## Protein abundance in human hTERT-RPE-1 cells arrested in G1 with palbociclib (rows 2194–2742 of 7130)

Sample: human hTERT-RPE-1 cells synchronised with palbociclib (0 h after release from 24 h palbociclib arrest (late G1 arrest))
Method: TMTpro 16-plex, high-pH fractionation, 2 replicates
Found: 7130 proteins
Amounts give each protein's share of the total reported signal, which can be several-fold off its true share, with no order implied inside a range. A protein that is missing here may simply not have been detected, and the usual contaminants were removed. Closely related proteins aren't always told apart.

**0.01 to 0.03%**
Acetoacetyl-CoA synthetase (AACS)
BRISC complex subunit Abraxas 2 (ABRAXAS2)
Arf-GAP with coiled-coil, ANK repeat and PH domain-containing protein 2 (ACAP2)
Acyl-coenzyme A thioesterase 1 (ACOT1)
Low molecular weight phosphotyrosine protein phosphatase (ACP1)
Protein argonaute-2 (AGO2)
Agrin (AGRN)
Axin interactor, dorsalization-associated protein (AIDA)
A-kinase anchor protein 8 (AKAP8)
Anaphase-promoting complex subunit 7 (ANAPC7)
Ankyrin repeat domain-containing protein 13A (ANKRD13A)
Amyloid beta precursor like protein 2 (APLP2)
Amyloid-beta precursor protein (APP)
DCC-interacting protein 13-alpha (APPL1)
Brefeldin A-inhibited guanine nucleotide-exchange protein 2 (ARFGEF2)
Brefeldin A-inhibited guanine nucleotide-exchange protein 3 (ARFGEF3)
Rho guanine nucleotide exchange factor 40 (ARHGEF40)
Argininosuccinate lyase (ASL)
Probable bifunctional dTTP/UTP pyrophosphatase/methyltransferase protein (ASMTL)
Asparagine synthetase [glutamine-hydrolyzing] (ASNS)
Outer mitochondrial transmembrane helix translocase (ATAD1)
ATPase family AAA domain-containing protein 2 (ATAD2)
Sodium/potassium-transporting ATPase subunit beta-1 (ATP1B1)
Plasma membrane calcium-transporting ATPase 1 (ATP2B1)
ATPase inhibitor, mitochondrial (ATP5IF1)
ATP synthase peripheral stalk subunit b, mitochondrial (ATP5PB)
ATP synthase peripheral stalk subunit F6, mitochondrial (ATP5PF)
Lipid droplet-regulating VLDL assembly factor AUP1 (AUP1)
Bromodomain adjacent to zinc finger domain protein 1A (BAZ1A)
B-cell receptor-associated protein 29 (BCAP29)
Pre-mRNA-splicing factor SPF27 (BCAS2)
Branched-chain-amino-acid aminotransferase, mitochondrial (BCAT2)
Breakpoint cluster region protein (BCR)
Baculoviral IAP repeat-containing protein 2 (BIRC2)
Chromobox protein homolog 1 (CBX1)
Membrane cofactor protein (CD46)
Complement decay-accelerating factor (CD55)
Cell division cycle protein 16 homolog (CDC16)
Cdc42 effector protein 3 (CDC42EP3)
CDKN2A-interacting protein (CDKN2AIP)
Centrosome-associated protein CEP250 (CEP250)
CGG triplet repeat-binding protein 1 (CGGBP1)
Charged multivesicular body protein 2a (CHMP2A)
Chloride channel CLIC-like protein 1 (CLCC1)
Methylosome subunit pICln (CLNS1A)
Mitochondrial disaggregase (CLPB)
Cap-specific mRNA (nucleoside-2'-O-)-methyltransferase 1 (CMTR1)
CCR4-NOT transcription complex subunit 9 (CNOT9)
COP9 signalosome complex subunit 5 (COPS5)
COP9 signalosome complex subunit 8 (COPS8)
Cytochrome c oxidase subunit 4 isoform 1, mitochondrial (COX4I1)
Carbamoyl-phosphate synthase [ammonia], mitochondrial (CPS1)
Casein kinase I isoform delta (CSNK1D)
Casein kinase II subunit beta (CSNK2B)
Cysteine and glycine-rich protein 2 (CSRP2)
Transcriptional repressor CTCF (CTCF)
Beta-catenin-like protein 1 (CTNNBL1)
CTTNBP2 N-terminal-like protein (CTTNBP2NL)
Cullin-7 (CUL7)
Spliceosome-associated protein CWC27 homolog (CWC27)
NADH-cytochrome b5 reductase 1 (CYB5R1)
DAZ-associated protein 1 (DAZAP1)
DDB1- and CUL4-associated factor 13 (DCAF13)
Deoxycytidine kinase (DCK)
DCN1-like protein 1 (DCUN1D1)
DENN domain-containing protein 4C (DENND4C)
Pre-mRNA-splicing factor ATP-dependent RNA helicase DHX16 (DHX16)
Probable ATP-dependent RNA helicase DHX37 (DHX37)
Dynein axonemal assembly factor 10 (DNAAF10)
DnaJ homolog subfamily A member 3, mitochondrial (DNAJA3)
Dolichol-phosphate mannosyltransferase subunit 1 (DPM1)
Developmentally-regulated GTP-binding protein 2 (DRG2)
E3 ubiquitin-protein ligase DTX3L (DTX3L)
Dynein light chain roadblock-type 1 (DYNLRB1)
Delta(3,5)-Delta(2,4)-dienoyl-CoA isomerase, mitochondrial (ECH1)
EH domain-containing protein 3 (EHD3)
Eukaryotic translation initiation factor 1A, X-chromosomal (EIF1AX)
Translation initiation factor eIF2B subunit gamma (EIF2B3)
Eukaryotic translation initiation factor 4E (EIF4E)
Elongin-A (ELOA)
General transcription and DNA repair factor IIH helicase subunit XPD (ERCC2)
Enhancer of rudimentary homolog (ERH)
Ecotropic viral integration site 5 protein homolog (EVI5)
Exocyst complex component 6B (EXOC6B)
Exosome complex component RRP43 (EXOSC8)
Constitutive coactivator of PPAR-gamma-like protein 2 (FAM120C)
Protein FAM91A1 (FAM91A1)
FAST kinase domain-containing protein 2, mitochondrial (FASTKD2)
Ferrochelatase, mitochondrial (FECH)
Peptidyl-prolyl cis-trans isomerase FKBP2 (FKBP2)
Formin-2 (FMN2)
Formin-binding protein 1 (FNBP1)
Ferritin heavy chain (FTH1)
Growth arrest-specific protein 6 (GAS6)
Transcriptional repressor p66-alpha (GATAD2A)
Lysosomal acid glucosylceramidase (GBA1)
GDP-L-fucose synthase (GFUS)
ARF GTPase-activating protein GIT2 (GIT2)
Glomulin (GLMN)
Guanine nucleotide-binding protein G(s) subunit alpha isoforms XLas (GNAS)
Dihydroxyacetone phosphate acyltransferase (GNPAT)
Glucosamine-6-phosphate deaminase 1 (GNPDA1)
Golgi membrane protein 1 (GOLM1)
Glutamate-rich WD repeat-containing protein 1 (GRWD1)
Gelsolin (GSN)
Glutathione S-transferase kappa 1 (GSTK1)
General transcription factor IIE subunit 1 (GTF2E1)
General transcription factor 3C polypeptide 3 (GTF3C3)
Very-long-chain (3R)-3-hydroxyacyl-CoA dehydratase 3 (HACD3)
Histone acetyltransferase type B catalytic subunit (HAT1)
Adenosine 5'-monophosphoramidase HINT1 (HINT1)
Helicase-like transcription factor (HLTF)
High mobility group protein HMGI-C (HMGA2)
Heterogeneous nuclear ribonucleoprotein A/B (HNRNPAB)
Histone PARylation factor 1 (HPF1)
BLOC-2 complex member HPS5 (HPS5)
Heat shock 70 kDa protein 12A (HSPA12A)
Heat shock 70 kDa protein 14 (HSPA14)
Isocitrate dehydrogenase [NAD] subunit beta, mitochondrial (IDH3B)
Interferon-induced protein with tetratricopeptide repeats 5 (IFIT5)
Immunoglobulin-binding protein 1 (IGBP1)
Insulin-like growth factor-binding protein 7 (IGFBP7)
Integrin-linked kinase-associated serine/threonine phosphatase 2C (ILKAP)
Inositol polyphosphate 1-phosphatase (INPP1)
Integrator complex subunit 3 (INTS3)
Integrin alpha-2 (ITGA2)
Inositol 1,4,5-trisphosphate-gated calcium channel ITPR1 (ITPR1)
Protein IWS1 homolog (IWS1)
Tyrosine-protein kinase JAK1 (JAK1)
Lysine-specific histone demethylase 1A (KDM1A)
Kinesin-like protein KIF15 (KIF15)
LEM domain-containing protein 2 (LEMD2)
Inner nuclear membrane protein Man1 (LEMD3)
DNA ligase 1 (LIG1)
LIM domain-containing protein 1 (LIMD1)
Lon protease homolog 2, peroxisomal (LONP2)
Phosphatidate phosphatase LPIN1 (LPIN1)
Leucine-rich repeat-containing protein 57 (LRRC57)
E3 ubiquitin-protein ligase LRSAM1 (LRSAM1)
Acyl-protein thioesterase 2 (LYPLA2)
Endoplasmic reticulum mannosyl-oligosaccharide 1,2-alpha-mannosidase (MAN1B1)
Mitogen-activated protein kinase kinase kinase 7 (MAP3K7)
Mitochondrial antiviral-signaling protein (MAVS)
Muscleblind-like protein 1 (MBNL1)
MTOR-associated protein MEAK7 (MEAK7)
7SK snRNA methylphosphate capping enzyme (MEPCE)
N(6)-adenosine-methyltransferase non-catalytic subunit METTL14 (METTL14)
E3 ubiquitin-protein ligase Midline-1 (MID1)
Mitochondrial intermediate peptidase (MIPEP)
Large ribosomal subunit protein uL24m (MRPL24)
Large ribosomal subunit protein mL44 (MRPL44)
Phosphatidylinositol-3,5-bisphosphate 3-phosphatase MTMR6 (MTMR6)
Poly(A) RNA polymerase, mitochondrial (MTPAP)
Myeloid-derived growth factor (MYDGF)
Protein NDRG3 (NDRG3)
NADH dehydrogenase [ubiquinone] iron-sulfur protein 5 (NDUFS5)
Negative elongation factor C/D (NELFCD)
Negative elongation factor E (NELFE)
Nitric oxide-associated protein 1 (NOA1)
RNA-binding protein NOB1 (NOB1)
Nucleolar complex protein 4 homolog (NOC4L)
Nucleolar protein 6 (NOL6)
Polynucleotide 5'-hydroxyl-kinase NOL9 (NOL9)
NPC intracellular cholesterol transporter 1 (NPC1)
Neuroplastin (NPTN)
Kinetochore protein Nuf2 (NUF2)
Nuclear pore membrane glycoprotein 210 (NUP210)
Nucleoporin p58/p45 (NUP58)
Nuclear pore complex protein Nup85 (NUP85)
Nuclear transport factor 2 (NUTF2)
OCIA domain-containing protein 1 (OCIAD1)
OCIA domain-containing protein 2 (OCIAD2)
Oxysterol-binding protein-related protein 3 (OSBPL3)
Deubiquitinase OTUD6B (OTUD6B)
Phosphofurin acidic cluster sorting protein 1 (PACS1)
Lymphokine-activated killer T-cell-originated protein kinase (PBK)
Pyruvate carboxylase, mitochondrial (PC)
PCI domain-containing protein 2 (PCID2)
Prenylcysteine oxidase 1 (PCYOX1)
Programmed cell death protein 5 (PDCD5)
Programmed cell death protein 6 (PDCD6)
Phosducin-like protein 3 (PDCL3)
Myomegalin (PDE4DIP)
Pyruvate dehydrogenase protein X component, mitochondrial (PDHX)
Pyruvate dehydrogenase phosphatase regulatory subunit, mitochondrial (PDPR)
Pyridoxal kinase (PDXK)
PDZ domain-containing protein 8 (PDZD8)
Glucose 1,6-bisphosphate synthase (PGM2L1)
Polyhomeotic-like protein 2 (PHC2)
Peptidyl-prolyl cis-trans isomerase NIMA-interacting 4 (PIN4)
Phosphatidylinositol transfer protein alpha isoform (PITPNA)
Pleiotropic regulator 1 (PLRG1)
GDP-fucose protein O-fucosyltransferase 1 (POFUT1)
Protein O-glucosyltransferase 1 (POGLUT1)
DNA polymerase alpha catalytic subunit (POLA1)
DNA polymerase epsilon subunit 3 (POLE3)
DNA-directed RNA polymerase I subunit RPA2 (POLR1B)
DNA-directed RNA polymerase II subunit RPB3 (POLR2C)
Amidophosphoribosyltransferase (PPAT)
Liprin-alpha-1 (PPFIA1)
Peptidyl-prolyl cis-trans isomerase-like 3 (PPIL3)
Serine/threonine-protein phosphatase PP1-alpha catalytic subunit (PPP1CA)
Serine/threonine-protein phosphatase PP1-beta catalytic subunit (PPP1CB)
Protein phosphatase 1 regulatory subunit 14B (PPP1R14B)
Protein phosphatase 3 catalytic subunit alpha (PPP3CA)
Peptidylprolyl isomerase domain and WD repeat-containing protein 1 (PPWD1)
Peroxiredoxin-4 (PRDX4)
Prolyl endopeptidase-like (PREPL)
cAMP-dependent protein kinase catalytic subunit alpha (PRKACA)
Pre-mRNA-splicing factor 18 (PRPF18)
Phosphoribosyl pyrophosphate synthase-associated protein 1 (PRPSAP1)
Protein PRRC1 (PRRC1)
Proteasome subunit beta type-3 (PSMB3)
Prostaglandin reductase 1 (PTGR1)
Transcriptional activator protein Pur-alpha (PURA)
Transcriptional regulator protein Pur-beta (PURB)
KH domain-containing RNA-binding protein QKI (QKI)
Sulfhydryl oxidase 2 (QSOX2)
Ras-related protein Rab-13 (RAB13)
Ras-related protein Rab-32 (RAB32)
Ras-related protein Rab-5B (RAB5B)
Ras-related protein Rab-6A (RAB6A)
Rab5 GDP/GTP exchange factor (RABGEF1)
Double-strand-break repair protein rad21 homolog (RAD21)
Rap guanine nucleotide exchange factor 2 (RAPGEF2)
Ras GTPase-activating protein 2 (RASA2)
RanBP-type and C3HC4-type zinc finger-containing protein 1 (RBCK1)
RNA-binding protein 12B (RBM12B)
RNA-binding protein 15 (RBM15)
Probable RNA-binding protein 19 (RBM19)
Pre-mRNA-splicing factor RBM22 (RBM22)
RNA-binding protein 8A (RBM8A)
Replication factor C subunit 2 (RFC2)
Replication factor C subunit 5 (RFC5)
Rho-related GTP-binding protein RhoG (RHOG)
RILP-like protein 1 (RILPL1)
Receptor-interacting serine/threonine-protein kinase 1 (RIPK1)
Protein XRP2 (RP2)
Ribulose-phosphate 3-epimerase (RPE)
Large ribosomal subunit protein eL38 (RPL38)
Regulation of nuclear pre-mRNA domain-containing protein 2 (RPRD2)
Ras-related protein R-Ras (RRAS)
Protein S100-A16 (S100A16)
Splicing factor, arginine/serine-rich 19 (SCAF1)
Actin-histidine N-methyltransferase (SETD3)
Endophilin-B1 (SH3GLB1)
Shootin-1 (SHTN1)
Tricarboxylate transport protein, mitochondrial (SLC25A1)
Mitochondrial 2-oxoglutarate/malate carrier protein (SLC25A11)
Electrogenic aspartate/glutamate antiporter SLC25A12, mitochondrial (SLC25A12)
Anion exchange protein 2 (SLC4A2)
Sarcolemmal membrane-associated protein (SLMAP)
Small acidic protein (SMAP)
Structural maintenance of chromosomes protein 6 (SMC6)
Synaptosomal-associated protein 29 (SNAP29)
Alpha-synuclein (SNCA)
NHP2-like protein 1 (SNU13)
Sorting nexin-17 (SNX17)
Sorting nexin-27 (SNX27)
Sorting nexin-3 (SNX3)
Sterol O-acyltransferase 1 (SOAT1)
Vinexin (SORBS3)
Sorbitol dehydrogenase (SORD)
Nuclear autoantigen Sp-100 (SP100)
Serine palmitoyltransferase 1 (SPTLC1)
Sequestosome-1 (SQSTM1)
Signal recognition particle 9 kDa protein (SRP9)
Serine/arginine-rich splicing factor 6 (SRSF6)
Serine/arginine-rich splicing factor 7 (SRSF7)
Serine/arginine-rich splicing factor 9 (SRSF9)
Metalloreductase STEAP3 (STEAP3)
Striatin-interacting protein 1 (STRIP1)
Syntaxin-12 (STX12)
Syntaxin-5 (STX5)
Activated RNA polymerase II transcriptional coactivator p15 (SUB1)
ATP-dependent RNA helicase SUPV3L1, mitochondrial (SUPV3L1)
Syncoilin (SYNC)
Synemin (SYNM)
Synergin gamma (SYNRG)
TATA-binding protein-associated factor 2N (TAF15)
Protein TASOR (TASOR)
Transcription elongation factor A protein-like 3 (TCEAL3)
Tudor domain-containing protein 7 (TDRD7)
Trans-Golgi network integral membrane protein 2 (TGOLN2)
tRNA (32-2'-O)-methyltransferase regulator THADA (THADA)
Mitochondrial import inner membrane translocase subunit TIM50 (TIMM50)
TIP41-like protein (TIPRL)
Voltage-gated monoatomic cation channel TMEM109 (TMEM109)
Putative divalent cation/proton antiporter TMEM165 (TMEM165)
Torsin-1A-interacting protein 2 (TOR1AIP2)
Trafficking protein particle complex subunit 11 (TRAPPC11)
tRNA (adenine(58)-N(1))-methyltransferase non-catalytic subunit TRM6 (TRMT6)
Tuberin (TSC2)
Elongation factor Ts, mitochondrial (TSFM)
Gamma-taxilin (TXLNG)
Thioredoxin, mitochondrial (TXN2)
Thioredoxin domain-containing protein 12 (TXNDC12)
Thioredoxin domain-containing protein 9 (TXNDC9)
SUMO-conjugating enzyme UBC9 (UBE2I)
Ubiquitin-conjugating enzyme E2 L3 (UBE2L3)
Ubiquilin-1 (UBQLN1)
Ubiquilin-4 (UBQLN4)
E3 ubiquitin-protein ligase UBR3 (UBR3)
UBX domain-containing protein 4 (UBXN4)
UBX domain-containing protein 7 (UBXN7)
Ubiquitin-fold modifier 1 (UFM1)
Cytochrome b-c1 complex subunit 7 (UQCRB)
Unhealthy ribosome biogenesis protein 2 homolog (URB2)
Synaptic vesicle membrane protein VAT-1 homolog (VAT1)
Ventricular zone-expressed PH domain-containing protein homolog 1 (VEPH1)
Protein virilizer homolog (VIRMA)
Vacuolar protein sorting-associated protein 16 homolog (VPS16)
Vacuolar protein sorting-associated protein 33B (VPS33B)
Vacuolar protein sorting-associated protein 4A (VPS4A)
WD repeat and FYVE domain-containing protein 1 (WDFY1)
WD repeat and FYVE domain-containing protein 3 (WDFY3)
WD repeat and HMG-box DNA-binding protein 1 (WDHD1)
pre-mRNA 3' end processing protein WDR33 (WDR33)
Pre-mRNA-splicing factor SYF1 (XAB2)
Exportin-4 (XPO4)
Y-box-binding protein 3 (YBX3)
YTH domain-containing family protein 2 (YTHDF2)
Transcriptional repressor protein YY1 (YY1)
Zinc finger C2HC domain-containing protein 1A (ZC2HC1A)
Zinc finger CCCH domain-containing protein 4 (ZC3H4)
DBIRD complex subunit ZNF326 (ZNF326)

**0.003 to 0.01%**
Aladin (AAAS)
ATP-binding cassette sub-family C member 4 (ABCC4)
Short/branched chain specific acyl-CoA dehydrogenase, mitochondrial (ACADSB)
Adenylate kinase isoenzyme 5 (AK5)
A-kinase anchor protein 8-like (AKAP8L)
Aldehyde dehydrogenase family 3 member A2 (ALDH3A2)
Dolichyl-phosphate beta-glucosyltransferase (ALG5)
Anthrax toxin receptor 2 (ANTXR2)
Apolipoprotein L2 (APOL2)
ADP-ribosylation factor 5 (ARF5)
Arfaptin-1 (ARFIP1)
Rho GTPase-activating protein 10 (ARHGAP10)
Rho guanine nucleotide exchange factor 7 (ARHGEF7)
Armadillo repeat-containing protein 8 (ARMC8)
Armadillo repeat-containing X-linked protein 3 (ARMCX3)
Actin-related protein 2/3 complex subunit 5-like protein (ARPC5L)
Tether containing UBX domain for GLUT4 (ASPSCR1)
Phospholipid-transporting ATPase IG (ATP11C)
Bromodomain-containing protein 2 (BRD2)
BRO1 domain-containing protein BROX (BROX)
Calcium/calmodulin-dependent protein kinase type II subunit gamma (CAMK2G)
Coiled-coil domain-containing protein 91 (CCDC91)
Coiled-coil domain-containing protein 9B (CCDC9B)
Vacuolar fusion protein CCZ1 homolog B (CCZ1B)
Cyclin-dependent kinase 5 (CDK5)
Ceramide synthase 2 (CERS2)
Craniofacial development protein 1 (CFDP1)
Calcineurin B homologous protein 1 (CHP1)
Cold-inducible RNA-binding protein (CIRBP)
Citron Rho-interacting kinase (CIT)
Protein canopy homolog 2 (CNPY2)
Coatomer subunit zeta-1 (COPZ1)
Carnitine O-acetyltransferase (CRAT)
Peroxisomal carnitine O-octanoyltransferase (CROT)
CBP80/20-dependent translation initiation factor (CTIF)
CTP synthase 2 (CTPS2)
Cytochrome c1, heme protein, mitochondrial (CYC1)
Ubiquitin carboxyl-terminal hydrolase CYLD (CYLD)
Cytochrome P450 2U1 (CYP2U1)
Putative hydrolase DDAH2 (DDAH2)
DENN domain-containing protein 10 (DENND10)
Dehydrogenase/reductase SDR family member 7 (DHRS7)
DnaJ homolog subfamily B member 12 (DNAJB12)
D-aminoacyl-tRNA deacylase 1 (DTD1)
Dynein light chain 1, cytoplasmic (DYNLL1)
Protein ecdysoneless homolog (ECD)
Enhancer of mRNA-decapping protein 3 (EDC3)
ER degradation-enhancing alpha-mannosidase-like protein 3 (EDEM3)
Eukaryotic translation initiation factor 4E type 2 (EIF4E2)
Ectonucleotide pyrophosphatase/phosphodiesterase family member 1 (ENPP1)
Electron transfer flavoprotein-ubiquinone oxidoreductase, mitochondrial (ETFDH)
Exosome complex component RRP42 (EXOSC7)
Filamin-binding LIM protein 1 (FBLIM1)
Filamin A-interacting protein 1-like (FILIP1L)
Plasma alpha-L-fucosidase (FUCA2)
Glutamate--cysteine ligase regulatory subunit (GCLM)
ADP-ribosylation factor-binding protein GGA1 (GGA1)
Gamma-glutamylcyclotransferase (GGCT)
Glucose-induced degradation protein 8 homolog (GID8)
ARF GTPase-activating protein GIT1 (GIT1)
Cytokine-like nuclear factor N-PAC (GLYR1)
Mannose-1-phosphate guanylyltransferase regulatory subunit alpha (GMPPA)
Guanine nucleotide-binding protein subunit alpha-11 (GNA11)
Bifunctional UDP-N-acetylglucosamine 2-epimerase/N-acetylmannosamine kinase (GNE)
Glucosamine 6-phosphate N-acetyltransferase (GNPNAT1)
Glycerol-3-phosphate acyltransferase 3 (GPAT3)
G patch domain-containing protein 8 (GPATCH8)
G-patch domain and KOW motifs-containing protein (GPKOW)
Glutathione S-transferase theta-2B (GSTT2B)
Glycogenin-1 (GYG1)
Very-long-chain (3R)-3-hydroxyacyl-CoA dehydratase 2 (HACD2)
Hydroxyacylglutathione hydrolase, mitochondrial (HAGH)
Histone deacetylase 2 (HDAC2)
HEAT repeat-containing protein 5B (HEATR5B)
Hedgehog-interacting protein (HHIP)
Interferon-induced protein with tetratricopeptide repeats 3 (IFIT3)
2-hydroxyacyl-CoA lyase 2 (ILVBL)
Importin-8 (IPO8)
Calcium-activated potassium channel subunit alpha-1 (KCNMA1)
Importin subunit alpha-5 (KPNA1)
Glutathione S-transferase LANCL1 (LANCL1)
Ribosomal biogenesis protein LAS1L (LAS1L)
Lethal(2) giant larvae protein homolog 1 (LLGL1)
Leucine-rich repeat-containing protein 41 (LRRC41)
Volume-regulated anion channel subunit LRRC8A (LRRC8A)
Protein LZIC (LZIC)
MARCKS-related protein (MARCKSL1)
Microtubule-associated serine/threonine-protein kinase 4 (MAST4)
Methylcrotonoyl-CoA carboxylase beta chain, mitochondrial (MCCC2)
Malignant T-cell-amplified sequence 1 (MCTS1)
Mediator of DNA damage checkpoint protein 1 (MDC1)
Mediator of RNA polymerase II transcription subunit 16 (MED16)
Methyltransferase-like 26 (METTL26)
N(6)-adenosine-methyltransferase catalytic subunit METTL3 (METTL3)
Mitofusin-2 (MFN2)
Mesoderm induction early response protein 1 (MIER1)
E3 ubiquitin-protein ligase makorin-2 (MKRN2)
MOB kinase activator 1B (MOB1B)
Large ribosomal subunit protein uL1m (MRPL1)
Large ribosomal subunit protein bL19m (MRPL19)
Large ribosomal subunit protein mL38 (MRPL38)
Large ribosomal subunit protein mL40 (MRPL40)
Large ribosomal subunit protein mL46 (MRPL46)
Small ribosomal subunit protein uS5m (MRPS5)
Small ribosomal subunit protein bS6m (MRPS6)
Mitochondrial carrier homolog 2 (MTCH2)
Phosphatidylinositol-3,5-bisphosphate 3-phosphatase MTMR2 (MTMR2)
c-Myc-binding protein (MYCBP)
MYG1 exonuclease (MYG1)
Nucleoporin NDC1 (NDC1)
NADH dehydrogenase [ubiquinone] 1 alpha subcomplex assembly factor 2 (NDUFAF2)
NADH dehydrogenase [ubiquinone] 1 alpha subcomplex assembly factor 4 (NDUFAF4)
NADH dehydrogenase [ubiquinone] iron-sulfur protein 6, mitochondrial (NDUFS6)
Adaptin ear-binding coat-associated protein 2 (NECAP2)
Nuclear factor 1 C-type (NFIC)
Nucleoside diphosphate kinase homolog 7 (NME7)
Nicotinamide N-methyltransferase (NNMT)
Nucleolar protein 8 (NOL8)
Nuclear receptor-binding protein (NRBP1)
Neurotrimin (NTM)
N-terminal Xaa-Pro-Lys N-methyltransferase 1 (NTMT1)
NEDD8 ultimate buster 1 (NUB1)
ADP-sugar pyrophosphatase (NUDT5)
Protein numb homolog (NUMB)
Nuclear valosin-containing protein-like (NVL)
Prolyl 3-hydroxylase OGFOD1 (OGFOD1)
Origin recognition complex subunit 2 (ORC2)
Polyadenylate-binding protein-interacting protein 1 (PAIP1)
Protein PALS2 (PALS2)
Partitioning defective 3 homolog (PARD3)
Protein PAT1 homolog 1 (PATL1)
Programmed cell death protein 10 (PDCD10)
Proline-, glutamic acid- and leucine-rich protein 1 (PELP1)
Membrane-associated progesterone receptor component 2 (PGRMC2)
Phosphatase and actin regulator 4 (PHACTR4)
PHD finger protein 6 (PHF6)
Phosphatidylinositol 4-phosphate 5-kinase type-1 alpha (PIP5K1A)
Xaa-Arg dipeptidase (PM20D2)
GDP-fucose protein O-fucosyltransferase 2 (POFUT2)
Pogo transposable element with ZNF domain (POGZ)
Phosphopantothenate--cysteine ligase (PPCS)
Peptidyl-prolyl cis-trans isomerase-like 1 (PPIL1)
Serine/threonine-protein phosphatase 6 regulatory subunit 1 (PPP6R1)
Protein arginine N-methyltransferase 3 (PRMT3)
Pre-mRNA-processing factor 39 (PRPF39)
Ribose-phosphate pyrophosphokinase 1 (PRPS1)
Proteasome subunit beta type-1 (PSMB1)
Receptor-type tyrosine-protein phosphatase kappa (PTPRK)
Pyrroline-5-carboxylate reductase 1, mitochondrial (PYCR1)
Ras-related protein Rab-35 (RAB35)
Rab GTPase-binding effector protein 2 (RABEP2)
Ran-binding protein 3 (RANBP3)
Histone-binding protein RBBP7 (RBBP7)
Retinol dehydrogenase 11 (RDH11)
RalBP1-associated Eps domain-containing protein 1 (REPS1)
Regulator of G-protein signaling 10 (RGS10)
Rapamycin-insensitive companion of mTOR (RICTOR)
mRNA cap guanine-N(7) methyltransferase (RNMT)
Ribosomal protein eL22-like (RPL22L1)
Small COPII coat GTPase SAR1A (SAR1A)
Protein strawberry notch homolog 1 (SBNO1)
SR-related and CTD-associated factor 4 (SCAF4)
Selenide, water dikinase 1 (SEPHS1)
Splicing factor 3B subunit 4 (SF3B4)
SH2 domain-containing protein 4A (SH2D4A)
Leucine-rich repeat protein SHOC-2 (SHOC2)
Solute carrier family 12 member 2 (SLC12A2)
SWI/SNF-related matrix-associated actin-dependent regulator of chromatin subfamily A containing DEAD/H box 1 (SMARCAD1)
Sphingomyelin phosphodiesterase 4 (SMPD4)
Spastin (SPAST)
Signal peptidase complex subunit 2 (SPCS2)
Msx2-interacting protein (SPEN)
S1 RNA-binding domain-containing protein 1 (SRBD1)
Serum response factor-binding protein 1 (SRFBP1)
SLIT-ROBO Rho GTPase-activating protein 2 (SRGAP2)
Serine/arginine-rich splicing factor 11 (SRSF11)
Serine/arginine-rich splicing factor 5 (SRSF5)
Stromal interaction molecule 1 (STIM1)
Serine/threonine-protein kinase 24 (STK24)
Striatin-3 (STRN3)
Striatin-4 (STRN4)
SURP and G-patch domain-containing protein 1 (SUGP1)
Serine/threonine-protein kinase TAO1 (TAOK1)
Deoxyribonuclease TATDN1 (TATDN1)
TBC1 domain family member 10B (TBC1D10B)
TBC1 domain family member 2B (TBC1D2B)
Telomere length regulation protein TEL2 homolog (TELO2)
Telomeric repeat-binding factor 2-interacting protein 1 (TERF2IP)
Testis-expressed protein 264 (TEX264)
Dimethyladenosine transferase 2, mitochondrial (TFB2M)
Protein TFG (TFG)
THO complex subunit 1 (THOC1)
Fructose-2,6-bisphosphatase TIGAR (TIGAR)
Triokinase/FMN cyclase (TKFC)
Transmembrane emp24 domain-containing protein 7 (TMED7)
Torsin-4A (TOR4A)
Thiopurine S-methyltransferase (TPMT)
Transformer-2 protein homolog beta (TRA2B)
Translocating chain-associated membrane protein 2 (TRAM2)
Tripartite motif-containing protein 3 (TRIM3)
E3 ubiquitin-protein ligase TRIM4 (TRIM4)
tRNA (guanine(26)-N(2))-dimethyltransferase (TRMT1)
Pseudouridylate synthase TRUB1 (TRUB1)
Tetratricopeptide repeat protein 4 (TTC4)
Terminal uridylyltransferase 7 (TUT7)
Ubiquitin-conjugating enzyme E2 Z (UBE2Z)
Ceramide glucosyltransferase (UGCG)
E3 ubiquitin-protein ligase UHRF2 (UHRF2)
Ubiquitin carboxyl-terminal hydrolase 25 (USP25)
Vacuolar protein sorting-associated protein 33A (VPS33A)
WAS protein family homolog 2 (WASH2P)
Actin nucleation-promoting factor WASL (WASL)
WD repeat-containing protein 18 (WDR18)
WD repeat-containing protein 48 (WDR48)
WD repeat-containing protein 82 (WDR82)
Pre-mRNA-splicing regulator WTAP (WTAP)
Exportin-6 (XPO6)
Zinc finger and BTB domain-containing protein 38 (ZBTB38)
Zinc finger CCCH domain-containing protein 11A (ZC3H11A)
Zinc finger CCCH domain-containing protein 13 (ZC3H13)
Zinc finger protein 330 (ZNF330)
Zinc finger protein 512 (ZNF512)
Zinc-regulated GTPase metalloprotein activator 1B (ZNG1B)